== Innexin-2 (inx-2), Caenorhabditis elegans [Q9U3K5] ==

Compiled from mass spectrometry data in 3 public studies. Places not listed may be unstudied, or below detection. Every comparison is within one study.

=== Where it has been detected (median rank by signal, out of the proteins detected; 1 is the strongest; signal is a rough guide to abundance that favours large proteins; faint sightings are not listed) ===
- whole organism | rank 3100 of 5300 (1 study)
- whole animal | rank 4000 of 6000 (1 study)

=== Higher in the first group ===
- ufd-3 mutant vs wild type, in whole Caenorhabditis elegans worms: 1.8× (n=3)
- day 15 vs day 1 of adulthood, wild type, in whole adult C. elegans worms: 3.1× (n=4)